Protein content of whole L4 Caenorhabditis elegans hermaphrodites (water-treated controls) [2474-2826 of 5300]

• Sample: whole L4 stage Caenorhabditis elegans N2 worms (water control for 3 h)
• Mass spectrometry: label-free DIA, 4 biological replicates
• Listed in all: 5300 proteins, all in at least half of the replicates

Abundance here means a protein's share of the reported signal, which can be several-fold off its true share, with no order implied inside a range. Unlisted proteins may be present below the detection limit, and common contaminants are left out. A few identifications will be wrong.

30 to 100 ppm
• aak-2 (5'-AMP-activated protein kinase catalytic subunit alpha-2)
• adh-1 (Alcohol dehydrogenase 1)
• allo-1 (Allophagy receptor allo-1)
• atg-4.1 (Cysteine protease atg-4.1)
• B0218.6a (clec family, C-type lectin)
• B0564.7a
• bud-31 (Protein BUD31 homolog)
• C01B10.8 (Methyltranfer_dom domain-containing protein)
• C01G10.9 (Methylthioribose-1-phosphate isomerase)
• C01G8.3
• C07G1.8 (Glutaredoxin domain-containing protein)
• C09F9.3a (ANK_REP_REGION domain-containing protein)
• C12C8.2a
• C14F11.5a (SHSP domain-containing protein)
• C15F1.2
• C17B7.11 (F-box domain-containing protein)
• C18D11.1
• C18E3.6a (Adenylyl cyclase-associated protein)
• C24F3.4a (Glutamine-dependent NAD(+) synthetase)
• C27B7.5 (CCHC-type domain-containing protein)
• C28G1.5b (RING-type domain-containing protein)
• C30F12.5a
• C31H1.6a
• C34B2.5 (TPR_REGION domain-containing protein)
• C34F6.1
• C35D10.5
• C36B1.1a
• C36B1.5 (WD_REPEATS_REGION domain-containing protein)
• C38C10.2 (Uncharacterized transporter slc-17.2)
• C43E11.11
• C44E4.5 (CS domain-containing protein)
• C52A10.1 (Carboxylic ester hydrolase)
• C52E12.1a (RING-type domain-containing protein)
• C53H9.2a (CP-type G domain-containing protein)
• cdc-73 (Cell division cycle protein 73)
• clk-1 (NADPH-dependent 3-demethoxyubiquinone 3-hydroxylase, mitochondrial)
• clpf-1 (Protein clpf-1)
• cls-2 (Protein CLASP-2)
• cogc-4 (Conserved oligomeric Golgi complex subunit 4)
• cogc-6 (Conserved oligomeric Golgi complex subunit 6)
• csn-2 (COP9 signalosome complex subunit 2)
• cul-3 (Cullin-3)
• cyn-4 (Peptidyl-prolyl cis-trans isomerase 4)
• d1054.10 (DUF1525 domain-containing protein)
• D1054.11
• D1054.14
• D1081.7
• D2045.8 (BTB domain-containing protein)
• daf-25 (Dauer abnormal formation protein 25)
• ddo-2 (D-aspartate oxidase 2)
• ddx-15 (Pre-mRNA-splicing factor ATP-dependent RNA helicase ddx-15)
• dhps-1 (Deoxyhypusine synthase)
• djr-1.1 (Glutathione-independent glyoxalase DJR-1.1)
• dlc-1 (Dynein light chain 1, cytoplasmic)
• dnj-1 (DnaJ homolog subfamily B member 1)
• E04F6.9
• erh-2 (Enhancer of rudimentary homolog 2)
• F01F1.7
• F02E9.1
• F09E5.8 (Pyridoxal phosphate homeostasis protein)
• F10E9.4 (Uncharacterized protein F10E9.4)
• F12F6.7 (Probable DNA polymerase delta small subunit)
• F13C5.6a
• F15D3.7
• F17C11.7a
• F19F10.9
• F22B8.6a (Putative cystathionine gamma-lyase 1)
• F23B2.12
• F28D1.9 (long-chain-fatty-acid-CoA ligase)
• F32A11.3
• F32B4.2
• F32B6.8a (Rab-GAP TBC domain-containing protein)
• F32E10.1 (NUC153 domain-containing protein)
• F33G12.5
• F33H2.3 (Acidic leucine-rich nuclear phosphoprotein 32-related protein 1)
• F36F2.4 (t-SNARE coiled-coil homology domain-containing protein)
• F38A5.3a (Galectin)
• F42F12.4 (1,2-dihydroxy-3-keto-5-methylthiopentene dioxygenase)
• F44B9.2 (Uncharacterized protein F44B9.2)
• F46B6.12 (UPF0587 protein F46B6.12)
• F47G6.2 (AMP-binding domain-containing protein)
• F53C11.5a
• F53C3.13e (acidPPc domain-containing protein)
• F53F10.5
• F53H1.1a
• F56D5.6a
• F57B10.7 (Trehalase)
• F58G6.1
• F59B1.8 (CHK domain-containing protein)
• F59C6.4 (KH_dom_type_1 domain-containing protein)
• famk-1 (Extracellular serine/threonine protein kinase CeFam20)
• fat-3 (Delta(6)-fatty-acid desaturase fat-3)
• garr-1 (Probable H/ACA ribonucleoprotein complex subunit 1-like protein)
• gba-1 (Putative glucosylceramidase 1)
• gly-10 (Putative polypeptide N-acetylgalactosaminyltransferase 10)
• gly-7 (Probable N-acetylgalactosaminyltransferase 7)
• gsp-1 (Serine/threonine-protein phosphatase PP1-alpha)
• H14N18.1a (BAG domain-containing protein)
• hmp-1 (Alpha-catenin-like protein hmp-1)
• ife-4 (Eukaryotic translation initiation factor 4E-4)
• igdb-2 (Ig-like and fibronectin type-III domain-containing protein 2)
• K09B11.9a
• K10D2.3 (4Fe-4S ferredoxin-type domain-containing protein)
• K10D2.8
• K11D9.1a (Kinesin-like protein)
• let-502 (Rho-associated protein kinase let-502)
• lin-13 (Zinc finger protein lin-13)
• M03C11.7
• M110.5a (PID domain-containing protein)
• madd-3 (Probable dual specificity protein kinase madd-3)
• mboa-7 (Membrane-bound acylglycerophosphatidylinositol O-acyltransferase mboa-7)
• mcu-1 (Calcium uniporter protein, mitochondrial)
• mpc-2 (Probable mitochondrial pyruvate carrier 2)
• mrpl-51 (Large ribosomal subunit protein mL51)
• mrps-16 (Small ribosomal subunit protein bS16m)
• msi-1 (RNA-binding protein Musashi homolog 1)
• nduf-6 (Probable NADH dehydrogenase [ubiquinone] iron-sulfur protein 6, mitochondrial)
• ndx-1 (Putative nudix hydrolase 1)
• npp-14 (Nuclear pore complex protein 14)
• npp-19 (Nucleoporin NUP35)
• npp-22 (Nucleoporin ndc-1)
• npp-5 (Nuclear pore complex protein 5)
• par-6 (Partitioning defective protein 6)
• patr-1 (Protein PAT1 homolog 1)
• pcp-5 (Prolyl carboxy peptidase like protein 5)
• pde-4 (Probable 3',5'-cyclic-AMP phosphodiesterase pde-4)
• pfd-1 (Probable prefoldin subunit 1)
• pfkb-1.2 (6-phosphofructo-2-kinase/fructose-2,6-bisphosphatase)
• pfut-1 (GDP-fucose protein O-fucosyltransferase 1)
• pkc-3 (Protein kinase C-like 3)
• psd-1 (Phosphatidylserine decarboxylase proenzyme, mitochondrial)
• ptrn-1 (Patronin (microtubule-binding protein) homolog)
• R01H10.7
• R04F11.3
• R05D11.4
• R05G6.8 (Phosphoinositide phospholipase C)
• R05H10.2
• R07B7.3a
• R12C12.2 (RanBD1 domain-containing protein)
• rfp-1 (E3 ubiquitin-protein ligase bre-1)
• rnp-6 (Poly(U)-binding-splicing factor rnp-6)
• rps-26 (Small ribosomal subunit protein eS26)
• sfxn-5 (Sideroflexin-5)
• skat-1 (Probable amino acid transporter skat-1)
• snap-29 (Soluble NSF attachment protein 29)
• sod-1 (Superoxide dismutase [Cu-Zn])
• src-1 (Tyrosine protein-kinase src-1)
• sut-2 (Zinc finger CCCH domain-containing protein 14)
• T01B7.6
• T01G1.3 (WD_REPEATS_REGION domain-containing protein)
• T01G9.4 (Nuclear pore complex protein Nup85)
• T02D1.5
• T05G5.5 (Uncharacterized protein T05G5.5)
• T06D8.3 (acidPPc domain-containing protein)
• T06D8.5
• T11G6.8a
• T12B3.4a
• T12D8.10
• T12D8.5a
• T13H5.2a
• T13H5.4 (Matrin-type domain-containing protein)
• T16G1.9 (ANK_REP_REGION domain-containing protein)
• T19H12.1a (Putative UDP-glucuronosyltransferase ugt-9)
• T20B3.1a (Carn_acyltransf domain-containing protein)
• T20F7.6
• T21C9.9
• T21D12.3 (WW domain-containing protein)
• T22B11.4c (Protein kinase domain-containing protein)
• T22E7.1a (LRRCT domain-containing protein)
• T23D8.3 (Protein LTV1 homolog)
• T27A10.3a
• T27D12.2a (Chloride channel protein)
• T28C6.4 (Col_cuticle_N domain-containing protein)
• T28F2.3 (Alpha-carbonic anhydrase domain-containing protein)
• tag-72 (mRNA cap guanine-N(7) methyltransferase)
• tat-5 (Probable phospholipid-transporting ATPase tat-5)
• tgt-2 (Queuine tRNA-ribosyltransferase accessory subunit 2)
• tofu-6 (Embryonic developmental protein tofu-6)
• tpst-1 (Protein-tyrosine sulfotransferase A)
• ttb-1 (Transcription initiation factor IIB)
• ufd-3 (Ubiquitin fusion degradation protein 3 homolog)
• ugt-60 (Putative UDP-glucuronosyltransferase ugt-60)
• unc-11 (Phosphatidylinositol-binding clathrin assembly protein unc-11)
• unc-94 (Tropomodulin)
• W01A11.5 (Carn_acyltransf domain-containing protein)
• W01A11.6 (MoCF_biosynth domain-containing protein)
• W06H3.2a (PseudoU_synth_1 domain-containing protein)
• W07A8.3a (J domain-containing protein)
• W07G4.3
• wbp-11 (WW domain-binding protein wbp-11)
• Y104H12D.3a
• Y106G6E.4 (Probable 5-formyltetrahydrofolate cyclo-ligase)
• Y110A2AR.3a (DUF1681 domain-containing protein)
• Y111B2A.4a
• Y14H12B.1a
• Y18D10A.11
• Y32H12A.2b
• Y37A1B.17a
• Y38C1AA.1a (PlsC domain-containing protein)
• Y47A7.1
• Y48A5A.1 (Protein SHQ1 homolog)
• Y48A6B.9 (Enoyl-[acyl-carrier-protein] reductase, mitochondrial)
• Y48B6A.13 (Diphosphomevalonate decarboxylase)
• Y48G10A.3
• Y48G9A.9a (Tyrosine-protein phosphatase)
• Y49E10.18 (Lipase_3 domain-containing protein)
• Y51A2D.11
• Y51H1A.5 (Hist_deacetyl domain-containing protein)
• Y53G8AR.8
• Y54G11A.8a
• Y54G2A.45a (Lipase_3 domain-containing protein)
• Y54H5A.2
• Y56A3A.22 (DUF1279 domain-containing protein)
• Y59A8B.8
• Y60A3A.7 (Hydrolase_4 domain-containing protein)
• Y66H1A.6a (Myosin motor domain-containing protein)
• Y67H2A.1
• Y6D11A.1 (RNase_PH domain-containing protein)
• Y71A12B.9 (Ubiquitin carboxyl-terminal hydrolase)
• Y71F9AL.14
• Y73B6BL.18a
• Y73B6BL.33a (RRM domain-containing protein)
• Y73C8B.2
• Y73E7A.8
• Y92H12BR.6 (SET domain-containing protein)
• Y97E10AL.3 (N-acetyltransferase domain-containing protein)
• ZC434.4 (Ribosomal RNA-processing protein 7 homolog)
• ZC506.1 (alpha-1,2-Mannosidase)
• zig-6 (Zwei Ig domain protein zig-6)
• ZK1236.5 (Uncharacterized protein ZK1236.5)
• ZK430.7 (WD_REPEATS_REGION domain-containing protein)
• ZK512.7 (Uncharacterized protein ZK512.7)
• ZK632.12 (Uncharacterized protein ZK632.12)
• ZK783.1a
• ZK822.5a
• ZK973.2
• zwl-1 (Protein zwilch homolog)

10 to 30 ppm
• algn-11 (GDP-Man:Man(3)GlcNAc(2)-PP-Dol alpha-1,2-mannosyltransferase)
• B0379.1a
• C01B4.9a (MFS domain-containing protein)
• C01G10.7 (HpcH_HpaI domain-containing protein)
• C02F4.4
• C05C8.1a
• C11D2.4 (Queuosine salvage protein)
• C15H9.4
• C17E4.6 (YL1_C domain-containing protein)
• C17H12.4 (COesterase domain-containing protein)
• C27F2.10 (PCI domain-containing protein 2 homolog)
• C45B2.7 (SSD domain-containing protein)
• C48E7.3
• C52B9.4
• C55A6.6
• ccct-1 (Coiled-coil and C2 domain-containing protein 1-like)
• CD4.2
• cec-1 (Chromo domain-containing protein cec-1)
• cgp-1 (GTP-binding protein cgp-1)
• cnnm-1 (Metal transporter cnnm-1)
• crn-3 (Exosome complex component 10 homolog)
• ctr-9 (RNA polymerase-associated protein CTR9)
• D2030.6 (Piwi-like protein)
• dcr-1 (Endoribonuclease dcr-1)
• dys-1 (Dystrophin-1)
• exc-13 (Excretory canal abnormal exc-13)
• exl-1 (Chloride intracellular channel exl-1)
• F02E9.10c (WD_REPEATS_REGION domain-containing protein)
• F07A11.4a (Ubiquitin carboxyl-terminal hydrolase)
• F13G3.10a
• F29B9.10
• F30A10.2
• F36A2.13
• F41C6.5 (Col_cuticle_N domain-containing protein)
• F42H10.3 (LIM and SH3 domain protein F42H10.3)
• F49D11.1 (WD_REPEATS_REGION domain-containing protein)
• F52B5.2 (Protein kinase domain-containing protein)
• F53G2.12a
• F55B12.4
• F56C9.10a
• F56D2.3a
• F58H7.2 (Amidase domain-containing protein)
• F59F4.1 (Acyl-coenzyme A oxidase)
• fbxl-3 (Putative RNA-binding protein EEED8.10)
• fem-2 (Protein phosphatase fem-2)
• flad-1 (Probable FAD synthase)
• gly-4 (Polypeptide N-acetylgalactosaminyltransferase 4)
• H05C05.1a
• H20J04.9 (Methyltransf_11 domain-containing protein)
• H23N18.3 (Putative UDP-glucuronosyltransferase ugt-8)
• hap-1 (Inosine triphosphate pyrophosphatase)
• hmr-1 (Cadherin-related hmr-1)
• K01D12.12 (glutathione S-transferase)
• K02B12.3 (WD_REPEATS_REGION domain-containing protein)
• K04G2.6
• K07A12.1
• K08D8.6a (CUB_2 domain-containing protein)
• K11C4.5a
• K12D12.2
• lst-4 (Sorting nexin lst-4)
• M01E11.2 (DUF1716 domain-containing protein)
• mogs-1 (Mannosyl-oligosaccharide glucosidase)
• mrck-1 (Serine/threonine-protein kinase mrck-1)
• mrpl-49 (Large ribosomal subunit protein mL49)
• mspn-1 (Mitochondrial sorting homolog)
• nas-15 (Zinc metalloproteinase nas-15)
• nprt-1 (Nicotinate phosphoribosyltransferase)
• nuc-1 (Deoxyribonuclease-2)
• pghm-1 (Probable peptidylglycine alpha-hydroxylating monooxygenase 1)
• pkc-1 (Protein kinase C-like 1B)
• psmd-9 (Probable 26S proteasome non-ATPase regulatory subunit 9)
• R02F11.3a (ZT_dimer domain-containing protein)
• R03G5.5a (Glutathione peroxidase)
• R11G11.6 (DUF148 domain-containing protein)
• rad-8 (Reticulon-4-interacting protein 1, mitochondrial)
• rae-1 (mRNA export factor rae-1)
• soc-2 (Leucine-rich repeat protein soc-2)
• T01G5.1 (Protein kinase domain-containing protein)
• T03F7.7b (CRAL-TRIO domain-containing protein)
• T05H4.10 (NopRA1 domain-containing protein)
• T06A10.1a (Helicase C-terminal domain-containing protein)
• T06D8.1a
• T10G3.5a (FYVE-type domain-containing protein)
• T14B4.1 (SpoU_methylase domain-containing protein)
• T18D3.1
• T19B10.4a
• T19D12.1a
• T21C9.3b
• T21C9.6
• T24C12.3 (PfkB domain-containing protein)
• T26A5.6 (UDENN domain-containing protein)
• tank-1 (Poly [ADP-ribose] polymerase tankyrase)
• tmem-131 (Transmembrane protein 131 homolog)
• tni-4 (Troponin I 4)
• ubr-1 (E3 ubiquitin-protein ligase ubr-1)
• ubxn-2 (UBX domain-containing protein 2)
• ugt-48 (Putative UDP-glucuronosyltransferase ugt-48)
• ulp-2 (Ubiquitin-like protease 2)
• vit-4 (Vitellogenin-4)
• W06E11.2
• xrn-2 (5'-3' exoribonuclease 2 homolog)
• Y110A7A.16 (Elongator complex protein 1)
• Y110A7A.8 (Nop domain-containing protein)
• Y37A1B.7
• Y37E11AL.7a (Methionine aminopeptidase)
• Y39G8C.1 (5'-3' exoribonuclease 1)
• Y46D2A.2
• Y47D3A.27
• Y50D4C.3a (Tudor domain-containing protein)
• Y51A2D.9a
• Y53H1C.2a (BRO1 domain-containing protein)
• Y57G11C.33a (Erf4 domain-containing protein)
• Y69A2AR.3
• Y71F9B.2 (Phosphatidate cytidylyltransferase, mitochondrial)
• Y73F8A.24a (General transcription factor IIH subunit 4)
• ZK973.11 (Thioredoxin domain-containing protein)